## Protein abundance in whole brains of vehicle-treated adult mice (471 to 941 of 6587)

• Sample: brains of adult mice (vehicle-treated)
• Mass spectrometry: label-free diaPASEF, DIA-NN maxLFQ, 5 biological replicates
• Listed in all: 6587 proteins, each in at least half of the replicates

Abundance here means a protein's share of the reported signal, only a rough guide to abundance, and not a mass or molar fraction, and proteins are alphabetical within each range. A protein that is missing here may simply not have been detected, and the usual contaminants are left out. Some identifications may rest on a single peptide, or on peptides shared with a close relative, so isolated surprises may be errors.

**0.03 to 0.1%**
symbol,name
Abhd12,Lysophosphatidylserine lipase ABHD12
Abi1,Abl interactor 1
Acsbg1,Long-chain-fatty-acid--CoA ligase ACSBG1
Actn1,Alpha-actinin-1
Actr1b,Beta-centractin
Agap3,"Arf-GAP with GTPase, ANK repeat and PH domain-containing protein 3"
Ahcyl1,S-adenosylhomocysteine hydrolase-like protein 1
Ahsa1,Activator of 90 kDa heat shock protein ATPase homolog 1
Ak4,"Adenylate kinase 4, mitochondrial"
Ak5,Adenylate kinase isoenzyme 5
Aldh6a1,"Methylmalonate-semialdehyde/malonate-semialdehyde dehydrogenase [acylating], mitochondrial"
Aldh7a1,Alpha-aminoadipic semialdehyde dehydrogenase
Anp32b,Acidic leucine-rich nuclear phosphoprotein 32 family member B
App,Amyloid-beta precursor protein
Arf5,ADP-ribosylation factor 5
Arfgap1,ADP-ribosylation factor GTPase-activating protein 1
Arl3,ADP-ribosylation factor-like protein 3
Arpc5l,Actin-related protein 2/3 complex subunit 5-like protein
Asns,Asparagine synthetase [glutamine-hydrolyzing]
Atp5pb,"ATP synthase peripheral stalk subunit b, mitochondrial"
Bdh1,"D-beta-hydroxybutyrate dehydrogenase, mitochondrial"
Bpnt1,"3'(2'),5'-bisphosphate nucleotidase 1"
Brk1,Protein BRICK1
Bsn,Protein bassoon
Cab39,Calcium-binding protein 39
Cct3,T-complex protein 1 subunit gamma
Cd81,CD81 antigen
Cfl2,Cofilin-2
Cndp2,Cytosolic non-specific dipeptidase
Comt,Catechol O-methyltransferase
Coro1c,Coronin-1C
Cpne1,Copine-1
Cpne6,Copine-6
Csnk2a1,Casein kinase II subunit alpha
Dbn1,Drebrin
Dctn1,Dynactin subunit 1
Ddt,D-dopachrome decarboxylase
Ddx1,ATP-dependent RNA helicase DDX1
Ddx17/Ddx5,Probable ATP-dependent RNA helicase DDX17
Ddx3y/Ddx3x,ATP-dependent RNA helicase DDX3Y
Dmxl2,DmX-like protein 2
Dnaja1,DnaJ homolog subfamily A member 1
Dnajc5,DnaJ homolog subfamily C member 5
Dnajc6,Auxilin
Dnpep,Aspartyl aminopeptidase
Dpp6,A-type potassium channel modulatory protein DPP6
Dtd1,D-aminoacyl-tRNA deacylase 1
Dynlrb1,Dynein light chain roadblock-type 1
Ehd4/Ehd3/Ehd1,EH domain-containing protein 4
Eif5a/Eif5a2,Eukaryotic translation initiation factor 5A-1
Eipr1,EARP and GARP complex-interacting protein 1
Enpp6,Glycerophosphocholine cholinephosphodiesterase ENPP6
Ensa,Alpha-endosulfine
Epb41l1,Band 4.1-like protein 1
Epb41l3,Band 4.1-like protein 3
Erp29,Endoplasmic reticulum resident protein 29
Etfb,Electron transfer flavoprotein subunit beta
Fkbp4,Peptidyl-prolyl cis-trans isomerase FKBP4
G6pdx,Glucose-6-phosphate 1-dehydrogenase X
Gad1,Glutamate decarboxylase 1
Ganab,Neutral alpha-glucosidase AB
Get3,ATPase GET3
Glod4,Glyoxalase domain-containing protein 4
Gm17087,
Gpm6b,Neuronal membrane glycoprotein M6-b
Grpel1,"GrpE protein homolog 1, mitochondrial"
Gstm5,Glutathione S-transferase Mu 5
H2ac1,Histone H2A
H2ax,Histone H2AX
H4c1,Histone H4
Hadha,"Trifunctional enzyme subunit alpha, mitochondrial"
Hapln1,Hyaluronan and proteoglycan link protein 1
Hdgfl3,Hepatoma-derived growth factor-related protein 3
Hmgb1,High mobility group protein B1
Hnrnpa1,Heterogeneous nuclear ribonucleoprotein A1
Hnrnph1/Hnrnph2,Heterogeneous nuclear ribonucleoprotein H
Hnrnpul2,Heterogeneous nuclear ribonucleoprotein U-like protein 2
Hpca/Ncald,Neuron-specific calcium-binding protein hippocalcin
Huwe1,E3 ubiquitin-protein ligase HUWE1
Impa1,Inositol monophosphatase 1
Isyna1,Inositol-3-phosphate synthase 1
Itpa,Inosine triphosphate pyrophosphatase
Kars1,Lysine--tRNA ligase
Kcnk10,Potassium channel subfamily K member 10
Khdrbs1,"KH domain-containing, RNA-binding, signal transduction-associated protein 1"
Lonp1,"Lon protease homolog, mitochondrial"
Lta4h,Leukotriene A-4 hydrolase
Map2k4,Dual specificity mitogen-activated protein kinase kinase 4
Mapk10/Mapk9,Mitogen-activated protein kinase 10
Mapre3,Microtubule-associated protein RP/EB family member 3
Me1,NADP-dependent malic enzyme
Mgll,Monoglyceride lipase
Mtpn,Myotrophin
Ncam2,Neural cell adhesion molecule 2
Ndufa4,Cytochrome c oxidase subunit NDUFA4
Ndufv2,"NADH dehydrogenase [ubiquinone] flavoprotein 2, mitochondrial"
Ngef,Ephexin-1
Nisch,Nischarin
Nras/Hras,GTPase NRas
Nrgn,Neurogranin
Nsfl1c,NSFL1 cofactor p47
Nt5dc3,5'-nucleotidase domain-containing protein 3
Ntm,Neurotrimin
Oat,"Ornithine aminotransferase, mitochondrial"
Ogdh,2-oxoglutarate dehydrogenase complex component E1
Ola1,Obg-like ATPase 1
Osbpl1a,Oxysterol-binding protein-related protein 1
P4hb,Protein disulfide-isomerase
Pabpc1,Polyadenylate-binding protein 1
Pak1,Serine/threonine-protein kinase PAK 1
Pc,"Pyruvate carboxylase, mitochondrial"
Pcbp1,Poly(rC)-binding protein 1
Pcbp2,Poly(rC)-binding protein 2
Phyhip,Phytanoyl-CoA hydroxylase-interacting protein
Ppa2,"Inorganic pyrophosphatase 2, mitochondrial"
Ppm1h,Protein phosphatase 1H
Ppp1r1b,Protein phosphatase 1 regulatory subunit 1B
Ppp5c,Serine/threonine-protein phosphatase 5
Prkcg,Protein kinase C gamma type
Prpf19,Pre-mRNA-processing factor 19
Psap,Prosaposin
Psat1,Phosphoserine aminotransferase
Psip1,PC4 and SFRS1-interacting protein
Psma3,Proteasome subunit alpha type-3
Psma4,Proteasome subunit alpha type-4
Psma5,Proteasome subunit alpha type-5
Psmb3,Proteasome subunit beta type-3
Psmb4,Proteasome subunit beta type-4
Psmc4,26S proteasome regulatory subunit 6B
Psmd12,26S proteasome non-ATPase regulatory subunit 12
Psmd3,26S proteasome non-ATPase regulatory subunit 3
Psmd7,26S proteasome non-ATPase regulatory subunit 7
Rab11b,Ras-related protein Rab-11B
Rab1b,Ras-related protein Rab-1B
Rab3b,Ras-related protein Rab-3B
Ran,GTP-binding nuclear protein Ran
Relch,RAB11-binding protein RELCH
Rhob/Rhoc/Rhoa,Rho-related GTP-binding protein RhoB
Rida,2-iminobutanoate/2-iminopropanoate deaminase
Rogdi,Protein rogdi homolog
Rpl10,Large ribosomal subunit protein uL16
Rpl23,Large ribosomal subunit protein uL14
Rpl28,Large ribosomal subunit protein eL28
Rplp0,Large ribosomal subunit protein uL10
Rps11,Small ribosomal subunit protein uS17
Rps20,Small ribosomal subunit protein uS10
Rps3,Small ribosomal subunit protein uS3
RTRAF,"RNA transcription, translation and transport factor protein"
Sdhb,"Succinate dehydrogenase [ubiquinone] iron-sulfur subunit, mitochondrial"
Sec23a,Protein transport protein Sec23A
Septin6,Septin-6
Sfpq,"Splicing factor, proline- and glutamine-rich"
Sirt2,NAD-dependent protein deacetylase sirtuin-2
Slc12a5,Solute carrier family 12 member 5
Slc17a7,Vesicular glutamate transporter 1
Slc25a11,Mitochondrial 2-oxoglutarate/malate carrier protein
Slc6a1,Sodium- and chloride-dependent GABA transporter 1
Snrnp70,U1 small nuclear ribonucleoprotein 70 kDa
Srr,Serine racemase
Sucla2,"Succinate--CoA ligase [ADP-forming] subunit beta, mitochondrial"
Sv2b,Synaptic vesicle glycoprotein 2B
Syn3,Synapsin-3
Tardbp,TAR DNA-binding protein 43
Tcp1,T-complex protein 1 subunit alpha
Th,Tyrosine 3-monooxygenase
Thop1,Thimet oligopeptidase
Tiprl,TIP41-like protein
Tpm1,Tropomyosin alpha-1 chain
Tpp2,Tripeptidyl-peptidase 2
Tppp,Tubulin polymerization-promoting protein
Tpt1,Translationally-controlled tumor protein
Tspan2,Tetraspanin-2
Tubb2b,Tubulin beta-2B chain
Twf1,Twinfilin-1
Twf2,Twinfilin-2
Txnrd1,"Thioredoxin reductase 1, cytoplasmic"
Ube2n,Ubiquitin-conjugating enzyme E2 N
Ubfd1,Ubiquitin domain-containing protein UBFD1
Vat1,Synaptic vesicle membrane protein VAT-1 homolog
Vps26b,Vacuolar protein sorting-associated protein 26B
Wars1,"Tryptophan--tRNA ligase, cytoplasmic"
Wdr7,WD repeat-containing protein 7
Yars1,"Tyrosine--tRNA ligase, cytoplasmic"

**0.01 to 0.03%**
gene_name,name
Aars1,"Alanine--tRNA ligase, cytoplasmic"
Abce1,ATP-binding cassette sub-family E member 1
Acaa2,"3-ketoacyl-CoA thiolase, mitochondrial"
Aco1,Cytoplasmic aconitate hydratase
Acot9,"Acyl-coenzyme A thioesterase 9, mitochondrial"
Acsf2,"Medium-chain acyl-CoA ligase ACSF2, mitochondrial"
Actn3/Actn4/Actn1/…,Alpha-actinin-3
Actr3,Actin-related protein 3
Adap2,Arf-GAP with dual PH domain-containing protein 2
Adh5,Alcohol dehydrogenase class-3
Adk,Adenosine kinase
Adrm1,Proteasomal ubiquitin receptor ADRM1
Adsl,Adenylosuccinate lyase
Agfg1,Arf-GAP domain and FG repeat-containing protein 1
Ahsg,Alpha-2-HS-glycoprotein
Akr1e2,"1,5-anhydro-D-fructose reductase"
Akr7a2,Aflatoxin B1 aldehyde reductase member 2
Alad,Delta-aminolevulinic acid dehydratase
Alcam,CD166 antigen
Aldh1b1,"Aldehyde dehydrogenase X, mitochondrial"
Aldh1l1,Cytosolic 10-formyltetrahydrofolate dehydrogenase
Aldh1l2/Aldh1l1,Mitochondrial 10-formyltetrahydrofolate dehydrogenase
Aldoart2,Fructose-bisphosphate aldolase
Alyref,THO complex subunit 4
Ank3/Ank2,Ankyrin-3
Anp32e,Acidic leucine-rich nuclear phosphoprotein 32 family member E
Anxa3,Annexin A3
Anxa6,Annexin A6
Anxa7,Annexin A7
Ap1m1,AP-1 complex subunit mu-1
Ap3b2/Ap3b1,AP-3 complex subunit beta-2
Ap3d1,AP-3 complex subunit delta-1
Ap3m2/Ap3m1,AP-3 complex subunit mu-2
Apex1,DNA repair nuclease/redox regulator APEX1
Arf3/Arf1,ADP-ribosylation factor 3
Arl8a/Arl8b,ADP-ribosylation factor-like protein 8A
Arpc4,Actin-related protein 2/3 complex subunit 4
Arrb1,Beta-arrestin-1
Arsb,Arylsulfatase B
Ass1,Argininosuccinate synthase
Astn1,Astrotactin-1
Atp1b2,Sodium/potassium-transporting ATPase subunit beta-2
Atp2a2,Sarcoplasmic/endoplasmic reticulum calcium ATPase 2
Atp5f1d,"ATP synthase F(1) complex subunit delta, mitochondrial"
Atp6v1f,V-type proton ATPase subunit F
Atp6v1g2,V-type proton ATPase subunit G 2
Bphl,Serine hydrolase BPHL
Cadm2,Cell adhesion molecule 2
Camk2g,Calcium/calmodulin-dependent protein kinase type II subunit gamma
Cask,Peripheral plasma membrane protein CASK
Cd47,Leukocyte surface antigen CD47
Cdipt,CDP-diacylglycerol--inositol 3-phosphatidyltransferase
Cend1,Cell cycle exit and neuronal differentiation protein 1
Cep170,Centrosomal protein of 170 kDa
Chmp4b,Charged multivesicular body protein 4b
Clip1/Clip2,CAP-Gly domain-containing linker protein 1
Clta,Clathrin light chain A
Clu,Clusterin
Cops4,COP9 signalosome complex subunit 4
Cops7a,COP9 signalosome complex subunit 7a
Coro1b,Coronin-1B
Cox6b1,Cytochrome c oxidase subunit 6B1
Cpe,Carboxypeptidase E
Crk,Adapter molecule crk
Crkl,Crk-like protein
Cryab,Alpha-crystallin B chain
Csde1,Cold shock domain-containing protein E1
Csnk2b,Casein kinase II subunit beta
Ctbp1,C-terminal-binding protein 1
Ctsd,Cathepsin D
Cul2,Cullin-2
Cul5,Cullin-5
Cyria,CYFIP-related Rac1 interactor A
Dbi,Acyl-CoA-binding protein
Dbnl,Drebrin-like protein
Dcps,m7GpppX diphosphatase
Ddah2,Putative hydrolase DDAH2
Ddb1,DNA damage-binding protein 1
Ddx39b,Spliceosome RNA helicase Ddx39b
Ddx6,Probable ATP-dependent RNA helicase DDX6
Decr1,"2,4-dienoyl-CoA reductase [(3E)-enoyl-CoA-producing], mitochondrial"
Diras1,GTP-binding protein Di-Ras1
Dlg1,Disks large homolog 1
Dlg2,Disks large homolog 2
Dnaja2,DnaJ homolog subfamily A member 2
Dnajb7,DnaJ homolog subfamily B member 7
Dscaml1,Cell adhesion molecule DSCAML1
Dync1i1,Cytoplasmic dynein 1 intermediate chain 1
Eci1,"Enoyl-CoA delta isomerase 1, mitochondrial"
Ehd3/Ehd1,EH domain-containing protein 3
Eif3a,Eukaryotic translation initiation factor 3 subunit A
Eif4a2/Eif4a1,Eukaryotic initiation factor 4A-II
Eif5,Eukaryotic translation initiation factor 5
Eloc,Elongin-C
Endod1,Endonuclease domain-containing 1 protein
Epb41/Epb41l3,Protein 4.1
Epb41l2,Band 4.1-like protein 2
Epm2aip1,EPM2A-interacting protein 1
Epn1,Epsin-1
Eps15l1,Epidermal growth factor receptor substrate 15-like 1
Esd,S-formylglutathione hydrolase
Fahd2a,"Oxaloacetate tautomerase Fahd2a, mitochondrial"
Fam98b,Protein FAM98B
Farsb,Phenylalanine--tRNA ligase beta subunit
Fbxo2,F-box only protein 2
Fis1,Mitochondrial fission 1 protein
Fkbp2,Peptidyl-prolyl cis-trans isomerase FKBP2
G3bp2,Ras GTPase-activating protein-binding protein 2
Gapdhrt,Glyceraldehyde-3-phosphate dehydrogenase
Gdap1l1,Ganglioside-induced differentiation-associated protein 1-like 1
Ggt7,Glutathione hydrolase 7
Glrx3,Glutaredoxin-3
Gna13,Guanine nucleotide-binding protein subunit alpha-13
Gnaq,Guanine nucleotide-binding protein G(q) subunit alpha
Gng2,Guanine nucleotide-binding protein G(I)/G(S)/G(O) subunit gamma-2
Gpd1,"Glycerol-3-phosphate dehydrogenase [NAD(+)], cytoplasmic"
Gpd1l,Glycerol-3-phosphate dehydrogenase 1-like protein
Gpd2,"Glycerol-3-phosphate dehydrogenase, mitochondrial"
Gprin1,G protein-regulated inducer of neurite outgrowth 1
Gps1,COP9 signalosome complex subunit 1
Grb2,Growth factor receptor-bound protein 2
Grm2/Grm3,Metabotropic glutamate receptor 2
Gsn,Gelsolin
Gsta4,Glutathione S-transferase A4
Gucy1b1,Guanylate cyclase soluble subunit beta-1
H2bc7/H2bc14/H2bc3/…,Histone H2B type 1-F/J/L
Hadh,"Hydroxyacyl-coenzyme A dehydrogenase, mitochondrial"
Hdgf/Hdgfl2/Psip1/…,Hepatoma-derived growth factor
Hdgfl2/Hdgfl3,Hepatoma-derived growth factor-related protein 2
Hdhd3,Haloacid dehalogenase-like hydrolase domain-containing protein 3
Hibch,"3-hydroxyisobutyryl-CoA hydrolase, mitochondrial"
Hint1,Adenosine 5'-monophosphoramidase HINT1
Hint2,Adenosine 5'-monophosphoramidase HINT2
Hmgcl,"Hydroxymethylglutaryl-CoA lyase, mitochondrial"
Hmox2,Heme oxygenase 2
Hnrnpl,Heterogeneous nuclear ribonucleoprotein L
Homer1,Homer protein homolog 1
Hook1,Protein Hook homolog 1
Hp1bp3,Heterochromatin protein 1-binding protein 3
Hras,GTPase HRas
Icam5,Intercellular adhesion molecule 5
Irgq,Immunity-related GTPase family Q protein
Kcnab2,Voltage-gated potassium channel subunit beta-2
Khsrp,Far upstream element-binding protein 2
Kiaa0513,Uncharacterized protein KIAA0513
Kif2a,Kinesin-like protein KIF2A
Kras/Hras,GTPase KRas
L1cam,Neural cell adhesion molecule L1
Lamtor3,Ragulator complex protein LAMTOR3
Lasp1,LIM and SH3 domain protein 1
Lgi1,Leucine-rich glioma-inactivated protein 1
Maoa,Amine oxidase [flavin-containing] A
Map4,Microtubule-associated protein 4
Mapk3,Mitogen-activated protein kinase 3
Mapre1,Microtubule-associated protein RP/EB family member 1
Mark3/Mark1,MAP/microtubule affinity-regulating kinase 3
Mpp2,MAGUK p55 subfamily member 2
Mpst,3-mercaptopyruvate sulfurtransferase
Myo5a,Unconventional myosin-Va
Nars1,"Asparagine--tRNA ligase, cytoplasmic"
Ncan,Neurocan core protein
Nceh1,Neutral cholesterol ester hydrolase 1
Ncl,Nucleolin
Ncs1,Neuronal calcium sensor 1
Ndrg1,Protein NDRG1
Ndufa10,"NADH dehydrogenase [ubiquinone] 1 alpha subcomplex subunit 10, mitochondrial"
Ndufa9,"NADH dehydrogenase [ubiquinone] 1 alpha subcomplex subunit 9, mitochondrial"
Ndufs3,"NADH dehydrogenase [ubiquinone] iron-sulfur protein 3, mitochondrial"
Nectin4,Nectin-4
Nedd4,E3 ubiquitin-protein ligase NEDD4
Nedd8,Ubiquitin-like protein NEDD8
Nefl/Nefm/Ina,Neurofilament light polypeptide
Negr1,Neuronal growth regulator 1
Nfasc,Neurofascin
Nherf1,Na(+)/H(+) exchange regulatory cofactor NHE-RF1
Nipsnap1,Protein NipSnap homolog 1
Nipsnap2,Protein NipSnap homolog 2
Nol3,Nucleolar protein 3
Npm1,Nucleophosmin
Oxr1,Oxidation resistance protein 1
Pacs1,Phosphofurin acidic cluster sorting protein 1
Pafah1b1,Platelet-activating factor acetylhydrolase IB subunit beta
Pam,Peptidyl-glycine alpha-amidating monooxygenase
Pcbp3/Pcbp1/Pcbp2,Poly(rC)-binding protein 3
Pck2,"Phosphoenolpyruvate carboxykinase [GTP], mitochondrial"
Pclo,Protein piccolo
Pdap1,28 kDa heat- and acid-stable phosphoprotein
Pde10a,"cAMP and cAMP-inhibited cGMP 3',5'-cyclic phosphodiesterase 10A"
Pde1a,"Dual specificity calcium/calmodulin-dependent 3',5'-cyclic nucleotide phosphodiesterase 1A"
Pepd,Xaa-Pro dipeptidase
Pgm1,Phosphoglucomutase-1
Pi4ka,Phosphatidylinositol 4-kinase alpha
Picalm,Phosphatidylinositol-binding clathrin assembly protein
Pip5k1c,Phosphatidylinositol 4-phosphate 5-kinase type-1 gamma
Pitpna,Phosphatidylinositol transfer protein alpha isoform
Pls3,Plastin-3
Plxna1/Plxna4,Plexin-A1
Ppp1cb/Ppp1cc,Serine/threonine-protein phosphatase PP1-beta catalytic subunit
Ppp2r2a/Ppp2r2d,Serine/threonine-protein phosphatase 2A 55 kDa regulatory subunit B alpha isoform
Ppp2r5e,Serine/threonine-protein phosphatase 2A 56 kDa regulatory subunit epsilon isoform
Ppt1,Palmitoyl-protein thioesterase 1
Prdx1,Peroxiredoxin-1
Prep,Prolyl endopeptidase
Prkcb,Protein kinase C beta type
Prkce,Protein kinase C epsilon type
Prnp,Major prion protein
Prss51,Serine protease 51
Prxl2b,Prostamide/prostaglandin F synthase
Psd3,PH and SEC7 domain-containing protein 3
Psma1,Proteasome subunit alpha type-1
Psma7,Proteasome subunit alpha type-7
Psmb1,Proteasome subunit beta type-1
Psmb6,Proteasome subunit beta type-6
Psmc2,26S proteasome regulatory subunit 7
Psmc3,26S proteasome regulatory subunit 6A
Psmc5,26S proteasome regulatory subunit 8
Psmd13,26S proteasome non-ATPase regulatory subunit 13
Psmd6,26S proteasome non-ATPase regulatory subunit 6
Psmd8,26S proteasome non-ATPase regulatory subunit 8
Pspc1,Paraspeckle component 1
Ptgds,Prostaglandin-H2 D-isomerase
Pygl/Pygm,"Glycogen phosphorylase, liver form"
Rab14,Ras-related protein Rab-14
Rab21,Ras-related protein Rab-21
Rab6a,Ras-related protein Rab-6A
Rab8a/Rab10/Rab8b/…,Ras-related protein Rab-8A
Rabl6,Rab-like protein 6
Rac1/Rac2,Ras-related C3 botulinum toxin substrate 1
Rack1,Small ribosomal subunit protein RACK1
Rad23b,UV excision repair protein RAD23 homolog B
Ranbp1,Ran-specific GTPase-activating protein
Rap1gap,Rap1 GTPase-activating protein 1
Rasal1,RasGAP-activating-like protein 1
Rgs7/Rgs6,Regulator of G-protein signaling 7
Rock2,Rho-associated protein kinase 2
Rpl18,Large ribosomal subunit protein eL18
Rpl27,Large ribosomal subunit protein eL27
Rpl7a,Large ribosomal subunit protein eL8
Rpl8,Large ribosomal subunit protein uL2
Rps13,Small ribosomal subunit protein uS15
Rps15a,Small ribosomal subunit protein uS8
Rps16,Small ribosomal subunit protein uS9
Rps19,Small ribosomal subunit protein eS19
Rps27,Small ribosomal subunit protein eS27
Rps6ka1/Rps6ka3/Rps6ka2,Ribosomal protein S6 kinase alpha-1
Rtcb,RNA-splicing ligase RtcB homolog
Rufy3,Protein RUFY3
Scai,Protein SCAI
Septin9,Septin-9
Set,Protein SET
Sgta,Small glutamine-rich tetratricopeptide repeat-containing protein alpha
Sh3glb1,Endophilin-B1
Slc1a6/Slc1a3,Excitatory amino acid transporter 4
Slc25a5,ADP/ATP translocase 2
Slc6a11,Sodium- and chloride-dependent GABA transporter 3
Slc6a6,Sodium- and chloride-dependent taurine transporter
Sms,Spermine synthase
Snap47,Synaptosomal-associated protein 47
Snx12,Sorting nexin-12
Snx4,Sorting nexin-4
Spr,Sepiapterin reductase
Sptbn2,Spectrin beta chain
Stk39,STE20/SPS1-related proline-alanine-rich protein kinase
Sult4a1,Sulfotransferase 4A1
Syncrip,Heterogeneous nuclear ribonucleoprotein Q
Synpo,Synaptopodin
Tbcb,Tubulin-folding cofactor B
Tf,Serotransferrin
Timm13,Mitochondrial import inner membrane translocase subunit Tim13
Tmod2,Tropomodulin-2
Tom1l2,TOM1-like protein 2
Tpd52,Tumor protein D52
Tpd52l2,Tumor protein D54
Trap1,"Heat shock protein 75 kDa, mitochondrial"
Trim2,Tripartite motif-containing protein 2
Tsn,Translin
Tst,Thiosulfate sulfurtransferase
Txnl1,Thioredoxin-like protein 1
Ube2o,(E3-independent) E2 ubiquitin-conjugating enzyme UBE2O
Ubqln2,Ubiquilin-2
Ubxn6,UBX domain-containing protein 6
Uqcrc2,"Cytochrome b-c1 complex subunit 2, mitochondrial"
Vapb,Vesicle-associated membrane protein-associated protein B
Vars1,Valine--tRNA ligase
Vdac1,Non-selective voltage-gated ion channel VDAC1
Vps51,Vacuolar protein sorting-associated protein 51 homolog
Wdr13,WD repeat-containing protein 13
Xpnpep1,Xaa-Pro aminopeptidase 1